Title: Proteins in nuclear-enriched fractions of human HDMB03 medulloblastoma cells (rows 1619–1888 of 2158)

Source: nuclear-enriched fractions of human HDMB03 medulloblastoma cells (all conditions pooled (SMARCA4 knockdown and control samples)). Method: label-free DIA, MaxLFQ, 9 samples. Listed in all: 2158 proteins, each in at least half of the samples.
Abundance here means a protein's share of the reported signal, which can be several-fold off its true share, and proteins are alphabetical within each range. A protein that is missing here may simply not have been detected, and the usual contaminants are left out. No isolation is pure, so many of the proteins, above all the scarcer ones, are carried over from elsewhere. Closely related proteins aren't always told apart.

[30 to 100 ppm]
• Acetyl-coenzyme A synthetase 2-like, mitochondrial (ACSS1)	usual location: mitochondrion
• Alpha-actinin-1 (ACTN1)	usual location: cytoplasm and cytoskeleton
• Activity-dependent neuroprotector homeobox protein (ADNP)	usual location: nucleus and chromosome
• AH receptor-interacting protein (AIP)	usual location: cytoplasm
• Aldehyde dehydrogenase family 3 member A2 (ALDH3A2)	usual location: microsome membrane and endoplasmic reticulum
• Delta-1-pyrroline-5-carboxylate dehydrogenase, mitochondrial (ALDH4A1)	usual location: mitochondrion
• Succinate-semialdehyde dehydrogenase, mitochondrial (ALDH5A1)	usual location: mitochondrion
• Anaphase-promoting complex subunit 1 (ANAPC1)
• Anaphase-promoting complex subunit 4 (ANAPC4)	usual location: nucleus
• ADP-ribosylation factor 6 (ARF6)	usual location: cytoplasm and cytosol
• Arfaptin-1 (ARFIP1)	usual location: Golgi
• Rho guanine nucleotide exchange factor 1 (ARHGEF1)	usual location: cytoplasm and membrane
• AT-rich interactive domain-containing protein 2 (ARID2)	usual location: nucleus
• PRA1 family protein 3 (ARL6IP5)	usual location: endoplasmic reticulum and cell membrane
• ATP synthase F(0) complex subunit g, mitochondrial (ATP5MG)	usual location: mitochondrion
• V-type proton ATPase subunit B, brain isoform (ATP6V1B2)	usual location: apical cell membrane and melanosome
• Large proline-rich protein BAG6 (BAG6)	usual location: cytoplasm and cytosol
• Serine hydrolase BPHL (BPHL)	usual location: mitochondrion
• Nucleosome-remodeling factor subunit BPTF (BPTF)	usual location: cytoplasm and nucleus
• Bromodomain-containing protein 4 (BRD4)	usual location: nucleus and chromosome
• TATA-binding protein-associated factor 172 (BTAF1)	usual location: nucleus
• Mitotic checkpoint serine/threonine-protein kinase BUB1 beta (BUB1B)	usual location: cytoplasm and nucleus
• Bystin (BYSL)	usual location: cytoplasm and nucleus
• Ester hydrolase C11orf54 (C11orf54)	usual location: nucleus and cytoplasm
• Protein C10 (C12orf57)	usual location: cytoplasm
• UPF0598 protein C8orf82 (C8orf82)
• Carbonic anhydrase 4 (CA4)	usual location: cell membrane
• Calpain-2 catalytic subunit (CAPN2)	usual location: cytoplasm and cell membrane
• Histone-arginine methyltransferase CARM1 (CARM1)	usual location: nucleus and cytoplasm
• Cysteine--tRNA ligase, cytoplasmic (CARS1)	usual location: cytoplasm
• Calpastatin (CAST)
• Chromobox protein homolog 5 (CBX5)	usual location: nucleus and chromosome
• Coiled-coil domain-containing protein 124 (CCDC124)	usual location: cytoplasm and cytoskeleton
• Coiled-coil domain-containing protein 6 (CCDC6)	usual location: cytoplasm and cytoskeleton
• Cyclin-A2 (CCNA2)	usual location: nucleus and cytoplasm
• CD2-associated protein (CD2AP)	usual location: cytoplasm and cytoskeleton
• Pre-mRNA-processing factor 17 (CDC40)	usual location: nucleus
• Cyclin-dependent kinase 11B (CDK11B)	usual location: cytoplasm and nucleus
• Cyclin-dependent kinase 5 (CDK5)	usual location: cytoplasm and nucleus
• Mitochondrial tRNA methylthiotransferase CDK5RAP1 (CDK5RAP1)	usual location: mitochondrion
• Cyclin-dependent kinase 6 (CDK6)	usual location: cytoplasm and nucleus
• Cyclin-dependent kinase 7 (CDK7)	usual location: nucleus and cytoplasm
• Craniofacial development protein 1 (CFDP1)	usual location: chromosome and centromere
• Mitochondrial intermembrane space import and assembly protein 40 (CHCHD4)	usual location: mitochondrion
• Chromodomain-helicase-DNA-binding protein 8 (CHD8)	usual location: nucleus
• Protein cholesin (CHLSN)	usual location: secreted
• Anamorsin (CIAPIN1)	usual location: cytoplasm and nucleus
• Mitochondrial disaggregase (CLPB)	usual location: mitochondrion
• N-acylneuraminate cytidylyltransferase (CMAS)	usual location: nucleus
• Cytosolic non-specific dipeptidase (CNDP2)	usual location: cytoplasm
• CCR4-NOT transcription complex subunit 1 (CNOT1)	usual location: cytoplasm and p-body
• Cytochrome c oxidase assembly factor 4 homolog, mitochondrial (COA4)	usual location: mitochondrion
• COP9 signalosome complex subunit 4 (COPS4)	usual location: cytoplasm and nucleus
• COP9 signalosome complex subunit 8 (COPS8)	usual location: cytoplasm and nucleus
• Coronin-1B (CORO1B)	usual location: cytoplasm and cytoskeleton
• Copine-1 (CPNE1)	usual location: nucleus and cytoplasm
• Cleavage and polyadenylation specificity factor subunit 4 (CPSF4)	usual location: nucleus
• CREB-binding protein (CREBBP)	usual location: cytoplasm and nucleus
• Casein kinase II subunit alpha' (CSNK2A2)	usual location: nucleus and cytoplasm
• Cathepsin D (CTSD)	usual location: lysosome and melanosome
• Cullin-3 (CUL3)	usual location: nucleus and Golgi
• CWF19-like protein 1 (CWF19L1)
• Sterol 26-hydroxylase, mitochondrial (CYP27A1)	usual location: mitochondrion
• Lipoamide acyltransferase component of branched-chain alpha-keto acid dehydrogenase complex, mitochondrial (DBT)	usual location: mitochondrion
• Dynactin subunit 1 (DCTN1)	usual location: cytoplasm and cytoskeleton
• DNA damage-binding protein 2 (DDB2)	usual location: nucleus and chromosome
• 2-oxoadipate dehydrogenase complex component E1 (DHTKD1)	usual location: mitochondrion
• ATP-dependent DNA/RNA helicase DHX36 (DHX36)	usual location: nucleus and cytoplasm
• Death-inducer obliterator 1 (DIDO1)	usual location: cytoplasm and nucleus
• H/ACA ribonucleoprotein complex subunit DKC1 (DKC1)	usual location: nucleus and nucleolus
• Dynein axonemal assembly factor 5 (DNAAF5)	usual location: cytoplasm and dynein axonemal particle
• Dedicator of cytokinesis protein 8 (DOCK8)	usual location: cytoplasm and cell membrane
• Dipeptidyl peptidase 3 (DPP3)	usual location: cytoplasm and cytosol
• Dynein light chain 2, cytoplasmic (DYNLL2)	usual location: cytoplasm and cytoskeleton
• Translation initiation factor eIF2B subunit alpha (EIF2B1)	usual location: cytoplasm and cytosol
• Translation initiation factor eIF2B subunit beta (EIF2B2)	usual location: cytoplasm and cytosol
• Translation initiation factor eIF2B subunit epsilon (EIF2B5)	usual location: cytoplasm and cytosol
• Eukaryotic translation initiation factor 3 subunit D (EIF3D)	usual location: cytoplasm
• Eukaryotic translation initiation factor 3 subunit H (EIF3H)	usual location: cytoplasm
• Band 4.1-like protein 2 (EPB41L2)	usual location: cytoplasm and cytoskeleton
• Erlin-1 (ERLIN1)	usual location: endoplasmic reticulum
• Extended synaptotagmin-1 (ESYT1)	usual location: endoplasmic reticulum and cell membrane
• Exosome complex component RRP40 (EXOSC3)	usual location: cytoplasm and nucleus
• Exosome complex component RRP46 (EXOSC5)	usual location: nucleus and nucleolus
• Ferrochelatase, mitochondrial (FECH)	usual location: mitochondrion
• Peptidyl-prolyl cis-trans isomerase FKBP5 (FKBP5)	usual location: cytoplasm and nucleus
• Glutaryl-CoA dehydrogenase, mitochondrial (GCDH)	usual location: mitochondrion
• Ribosome-releasing factor 2, mitochondrial (GFM2)	usual location: mitochondrion
• Guanine nucleotide-binding protein-like 3 (GNL3)	usual location: nucleus and nucleolus
• Glucosamine-6-phosphate deaminase 1 (GNPDA1)	usual location: cytoplasm
• Golgin subfamily A member 2 (GOLGA2)	usual location: Golgi and endoplasmic reticulum
• COP9 signalosome complex subunit 1 (GPS1)	usual location: cytoplasm and nucleus
• Genetic suppressor element 1 (GSE1)
• Eukaryotic peptide chain release factor GTP-binding subunit ERF3B (GSPT2)	usual location: cytoplasm
• HBS1-like protein (HBS1L)	usual location: cytoplasm
• Beta-hexosaminidase subunit beta (HEXB)	usual location: lysosome and cytoplasmic vesicle
• Helicase-like transcription factor (HLTF)	usual location: cytoplasm and nucleus
• Homeobox-containing protein 1 (HMBOX1)	usual location: nucleus and cytoplasm
• Abasic site processing protein HMCES (HMCES)	usual location: chromosome
• Hydroxymethylglutaryl-CoA synthase, cytoplasmic (HMGCS1)	usual location: cytoplasm
• Very-long-chain 3-oxoacyl-CoA reductase (HSD17B12)	usual location: endoplasmic reticulum
• Peroxisomal multifunctional enzyme type 2 (HSD17B4)	usual location: peroxisome
• Insulin-degrading enzyme (IDE)	usual location: cytoplasm and cytosol
• SOSS complex subunit C (INIP)	usual location: nucleus
• Integrator complex subunit 1 (INTS1)	usual location: nucleus
• Integrator complex subunit 2 (INTS2)	usual location: nucleus and cytoplasm
• Ras GTPase-activating-like protein IQGAP1 (IQGAP1)	usual location: cell membrane and nucleus
• Iron-sulfur cluster assembly 1 homolog, mitochondrial (ISCA1)	usual location: mitochondrion
• Protein IWS1 homolog (IWS1)	usual location: nucleus
• Bifunctional arginine demethylase and lysyl-hydroxylase JMJD6 (JMJD6)	usual location: nucleus and nucleoplasm
• Katanin p60 ATPase-containing subunit A1 (KATNA1)	usual location: cytoplasm and midbody
• Lysine-specific demethylase 3B (KDM3B)	usual location: nucleus
• Importin subunit alpha-4 (KPNA3)	usual location: cytoplasm and nucleus
• Kynurenine--oxoglutarate transaminase 3 (KYAT3)
• L-2-hydroxyglutarate dehydrogenase, mitochondrial (L2HGDH)	usual location: mitochondrion
• Endoribonuclease LACTB2 (LACTB2)	usual location: mitochondrion
• Leucine--tRNA ligase, mitochondrial (LARS2)	usual location: mitochondrion
• DNA ligase 1 (LIG1)	usual location: nucleus
• DNA ligase 3 (LIG3)	usual location: mitochondrion and nucleus
• Lysophosphatidylcholine acyltransferase 1 (LPCAT1)	usual location: endoplasmic reticulum and Golgi
• Leucine-rich repeat and calponin homology domain-containing protein 1 (LRCH1)	usual location: cytoplasm
• Leucine-rich repeat-containing protein 40 (LRRC40)
• Lanosterol synthase (LSS)	usual location: endoplasmic reticulum
• Putative RNA-binding protein Luc7-like 1 (LUC7L)
• Mitogen-activated protein kinase 1 (MAPK1)	usual location: cytoplasm and cytoskeleton
• Microtubule-associated protein RP/EB family member 3 (MAPRE3)	usual location: cytoplasm and cytoskeleton
• MARCKS-related protein (MARCKSL1)	usual location: cytoplasm and cytoskeleton
• Malonyl-CoA-acyl carrier protein transacylase, mitochondrial (MCAT)	usual location: mitochondrion
• Multiple coagulation factor deficiency protein 2 (MCFD2)	usual location: endoplasmic reticulum and Golgi
• Mini-chromosome maintenance complex-binding protein (MCMBP)	usual location: nucleus
• Malignant T-cell-amplified sequence 2 (MCTS2)	usual location: cytoplasm
• Mediator of RNA polymerase II transcription subunit 1 (MED1)	usual location: nucleus
• Mediator of RNA polymerase II transcription subunit 12 (MED12)	usual location: nucleus
• Mediator of RNA polymerase II transcription subunit 4 (MED4)	usual location: nucleus
• Glutathione S-transferase 3, mitochondrial (MGST3)	usual location: mitochondrion
• MMS19 nucleotide excision repair protein homolog (MMS19)	usual location: nucleus and cytoplasm
• ATPase MORC2 (MORC2)	usual location: nucleus and cytoplasm
• rRNA methyltransferase 1, mitochondrial (MRM1)	usual location: mitochondrion
• Large ribosomal subunit protein bL21m (MRPL21)	usual location: mitochondrion
• Large ribosomal subunit protein uL29m (MRPL47)	usual location: mitochondrion
• Mitochondrial ribosome-associated GTPase 1 (MTG1)	usual location: mitochondrion
• Multivesicular body subunit 12A (MVB12A)	usual location: cytoplasm and nucleus
• Nucleus accumbens-associated protein 1 (NACC1)	usual location: nucleus and cytoplasm
• Condensin complex subunit 2 (NCAPH)	usual location: nucleus and cytoplasm
• Cytochrome c oxidase subunit NDUFA4 (NDUFA4)	usual location: mitochondrion
• NADH dehydrogenase [ubiquinone] iron-sulfur protein 6, mitochondrial (NDUFS6)	usual location: mitochondrion
• Negative elongation factor C/D (NELFCD)	usual location: nucleus
• Nitric oxide-associated protein 1 (NOA1)	usual location: mitochondrion
• RNA-binding protein NOB1 (NOB1)	usual location: nucleus
• Nucleolar protein 11 (NOL11)	usual location: nucleus and nucleolus
• GTPase NRas (NRAS)	usual location: cell membrane and Golgi
• N-terminal Xaa-Pro-Lys N-methyltransferase 1 (NTMT1)	usual location: nucleus
• Nucleoporin Nup43 (NUP43)	usual location: chromosome and centromere
• Nuclear pore complex protein Nup93 (NUP93)	usual location: nucleus and nuclear pore complex
• OCIA domain-containing protein 1 (OCIAD1)	usual location: endosome
• Origin recognition complex subunit 4 (ORC4)	usual location: nucleus
• 3-oxoacyl-[acyl-carrier-protein] synthase, mitochondrial (OXSM)	usual location: mitochondrion
• Platelet-activating factor acetylhydrolase IB subunit beta (PAFAH1B1)	usual location: cytoplasm and cytoskeleton
• Platelet-activating factor acetylhydrolase IB subunit alpha2 (PAFAH1B2)	usual location: cytoplasm
• Poly(A) polymerase alpha (PAPOLA)	usual location: cytoplasm and nucleus
• Protein PAXX (PAXX)	usual location: nucleus and chromosome
• Propionyl-CoA carboxylase alpha chain, mitochondrial (PCCA)	usual location: mitochondrion
• 2',5'-phosphodiesterase 12 (PDE12)	usual location: mitochondrion
• Protein disulfide-isomerase A5 (PDIA5)	usual location: endoplasmic reticulum
• [Pyruvate dehydrogenase (acetyl-transferring)] kinase isozyme 1, mitochondrial (PDK1)	usual location: mitochondrion
• PDZ and LIM domain protein 5 (PDLIM5)	usual location: postsynaptic density and presynapse
• Sister chromatid cohesion protein PDS5 homolog B (PDS5B)	usual location: nucleus
• Proline-, glutamic acid- and leucine-rich protein 1 (PELP1)	usual location: nucleus and nucleolus
• Xaa-Pro dipeptidase (PEPD)
• ATP-dependent 6-phosphofructokinase, platelet type (PFKP)	usual location: cytoplasm
• Serine/threonine-protein phosphatase PGAM5, mitochondrial (PGAM5)	usual location: mitochondrion
• 6-phosphogluconolactonase (PGLS)	usual location: cytoplasm
• Phosphopentomutase (PGM2)	usual location: cytoplasm and cytosol
• PHD finger protein 3 (PHF3)
• Phosphomannomutase 2 (PMM2)	usual location: cytoplasm
• DNA polymerase epsilon catalytic subunit A (POLE)	usual location: nucleus
• DNA polymerase subunit gamma-2 (POLG2)	usual location: mitochondrion
• DNA-directed RNA polymerase I subunit RPA2 (POLR1B)	usual location: nucleus and nucleolus
• DNA-directed RNA polymerase II subunit RPB11-a (POLR2J)	usual location: nucleus
• Peptidyl-prolyl cis-trans isomerase G (PPIG)	usual location: nucleus
• Protein phosphatase 1A (PPM1A)	usual location: nucleus and cytoplasm
• Protein phosphatase 1 regulatory subunit 12A (PPP1R12A)	usual location: cytoplasm and cytoskeleton
• Serine/threonine-protein phosphatase 2A 56 kDa regulatory subunit delta isoform (PPP2R5D)	usual location: cytoplasm and nucleus
• Serine/threonine-protein phosphatase 5 (PPP5C)	usual location: nucleus and cytoplasm
• Serine/threonine-protein phosphatase 6 catalytic subunit (PPP6C)	usual location: mitochondrion and cytoplasm
• Protein regulator of cytokinesis 1 (PRC1)	usual location: nucleus and cytoplasm
• Protein arginine N-methyltransferase 5 (PRMT5)	usual location: cytoplasm and nucleus
• Protein PRRC2A (PRRC2A)	usual location: cytoplasm and nucleus
• Homologous-pairing protein 2 homolog (PSMC3IP)	usual location: nucleus
• 26S proteasome regulatory subunit 8 (PSMC5)	usual location: cytoplasm and nucleus
• Pentatricopeptide repeat-containing protein 1, mitochondrial (PTCD1)	usual location: mitochondrion
• Prostaglandin reductase 3 (PTGR3)	usual location: peroxisome
• Tyrosine-protein phosphatase non-receptor type 11 (PTPN11)	usual location: cytoplasm and nucleus
• Glutamine--tRNA ligase (QARS1)	usual location: cytoplasm and cytosol
• Dihydropteridine reductase (QDPR)
• Transcriptional regulator QRICH1 (QRICH1)	usual location: nucleus and cytoplasm
• Ras-related protein Rab-8A (RAB8A)	usual location: cell membrane and Golgi
• Rac GTPase-activating protein 1 (RACGAP1)	usual location: nucleus and cytoplasm
• RNA-binding protein 15 (RBM15)	usual location: nucleus and nucleoplasm
• REST corepressor 1 (RCOR1)	usual location: nucleus
• REST corepressor 2 (RCOR2)	usual location: nucleus
• Replication factor C subunit 1 (RFC1)	usual location: nucleus
• Replication factor C subunit 3 (RFC3)	usual location: nucleus
• Rho-associated protein kinase 2 (ROCK2)	usual location: cytoplasm and cell membrane
• Ribosomal protein eL22-like (RPL22L1)
• Regulation of nuclear pre-mRNA domain-containing protein 2 (RPRD2)
• U3 small nucleolar RNA-interacting protein 2 (RRP9)	usual location: nucleus and nucleolus
• Protein S100-A13 (S100A13)	usual location: cytoplasm and secreted
• Phosphatidylinositol-3-phosphatase SAC1 (SACM1L)	usual location: endoplasmic reticulum and Golgi
• Histone deacetylase complex subunit SAP30 (SAP30)	usual location: nucleus
• SAP30-binding protein (SAP30BP)	usual location: nucleus
• Spliceosome associated factor 3, U4/U6 recycling protein (SART3)	usual location: nucleus and nucleoplasm
• Selenocysteine lyase (SCLY)	usual location: cytoplasm and cytosol
• Protein transport protein Sec23B (SEC23B)	usual location: cytoplasmic vesicle and copii-coated vesicle membrane
• Translocation protein SEC63 homolog (SEC63)	usual location: endoplasmic reticulum
• Endophilin-A2 (SH3GL1)	usual location: cytoplasm and early endosome membrane
• Paired amphipathic helix protein Sin3a (SIN3A)	usual location: nucleus and nucleolus
• Electrogenic aspartate/glutamate antiporter SLC25A13, mitochondrial (SLC25A13)	usual location: mitochondrion
• ADP/ATP translocase 1 (SLC25A4)	usual location: mitochondrion and membrane
• SWI/SNF-related matrix-associated actin-dependent regulator of chromatin subfamily A member 5 (SMARCA5)	usual location: nucleus and chromosome
• Sorting nexin-3 (SNX3)	usual location: early endosome and cytoplasmic vesicle
• Sorting nexin-9 (SNX9)	usual location: cytoplasmic vesicle membrane and cell membrane
• Sperm-associated antigen 7 (SPAG7)	usual location: nucleus
• Sepiapterin reductase (SPR)	usual location: cytoplasm
• Serine/arginine-rich splicing factor 4 (SRSF4)	usual location: nucleus
• Protein SGT1 homolog (SUGT1)	usual location: cytoplasm and nucleus
• Transcription elongation factor SPT5 (SUPT5H)	usual location: nucleus
• Surfeit locus protein 4 (SURF4)	usual location: endoplasmic reticulum and Golgi
• Tubulin-folding cofactor B (TBCB)	usual location: cytoplasm and cytoskeleton
• Tubulin-specific chaperone E (TBCE)	usual location: cytoplasm and cytoskeleton
• TRPM8 channel-associated factor 1 (TCAF1)	usual location: cell membrane
• Very-long-chain enoyl-CoA reductase (TECR)	usual location: endoplasmic reticulum
• Tuftelin-interacting protein 11 (TFIP11)	usual location: cytoplasm and nucleus
• Thimet oligopeptidase (THOP1)	usual location: cytoplasm
• THUMP domain-containing protein 1 (THUMPD1)
• Cytotoxic granule associated RNA binding protein TIA1 (TIA1)	usual location: nucleus and cytoplasm
• Fructose-2,6-bisphosphatase TIGAR (TIGAR)	usual location: cytoplasm and nucleus
• Tight junction protein 1 (TJP1)	usual location: cell membrane and cell junction
• Transmembrane emp24 domain-containing protein 10 (TMED10)	usual location: endoplasmic reticulum and Golgi
• Tropomodulin-3 (TMOD3)	usual location: cytoplasm and cytoskeleton
• Tripartite motif-containing protein 72 (TRIM72)	usual location: cell membrane and sarcolemma
• tRNA (guanine(26)-N(2))-dimethyltransferase (TRMT1)	usual location: mitochondrion and nucleus
• tRNA (adenine(58)-N(1))-methyltransferase, mitochondrial (TRMT61B)	usual location: mitochondrion
• Transcription termination factor 2 (TTF2)	usual location: cytoplasm and nucleus
• Thymidylate synthase (TYMS)	usual location: nucleus and cytoplasm
• Uveal autoantigen with coiled-coil domains and ankyrin repeats (UACA)	usual location: nucleus and cytoplasm
• UDP-N-acetylhexosamine pyrophosphorylase (UAP1)	usual location: cytoplasm and cytosol
• NEDD8-activating enzyme E1 catalytic subunit (UBA3)
• (E3-independent) E2 ubiquitin-conjugating enzyme (UBE2O)	usual location: cytoplasm and nucleus
• Ubiquilin-4 (UBQLN4)	usual location: nucleus and cytoplasm
• UBX domain-containing protein 7 (UBXN7)	usual location: nucleus
• Protein unc-119 homolog B (UNC119B)	usual location: cell projection and cilium
• Regulator of nonsense transcripts 3B (UPF3B)	usual location: nucleus and cytoplasm
• General vesicular transport factor p115 (USO1)	usual location: cytoplasm and cytosol
• Ubiquitin carboxyl-terminal hydrolase 10 (USP10)	usual location: cytoplasm and nucleus
• Ubiquitin carboxyl-terminal hydrolase 3 (USP3)	usual location: nucleus and cytoplasm
• Ubiquitin carboxyl-terminal hydrolase 48 (USP48)	usual location: cytoplasm and nucleus
• Vacuolar protein-sorting-associated protein 25 (VPS25)	usual location: cytoplasm and endosome membrane
• Vacuolar protein sorting-associated protein 35 (VPS35)	usual location: cytoplasm and membrane
• Vacuolar protein-sorting-associated protein 36 (VPS36)	usual location: cytoplasm and endosome
• Wings apart-like protein homolog (WAPL)	usual location: nucleus and chromosome
• Tryptophan--tRNA ligase, mitochondrial (WARS2)	usual location: mitochondrion
• WD repeat-containing protein 18 (WDR18)	usual location: nucleus and nucleolus
• ATPase WRNIP1 (WRNIP1)	usual location: nucleus and cytoplasm
• Xaa-Pro aminopeptidase 3 (XPNPEP3)	usual location: mitochondrion and cytoplasm
• Exportin-T (XPOT)	usual location: nucleus and cytoplasm
• Threonylcarbamoyl-AMP synthase (YRDC)	usual location: cytoplasm and mitochondrion
• Zinc finger CCCH domain-containing protein 4 (ZC3H4)	usual location: chromosome
• Zinc finger RNA-binding protein (ZFR)	usual location: nucleus and cytoplasm
• E3 ubiquitin-protein ligase ZNF598 (ZNF598)	usual location: cytoplasm and cytosol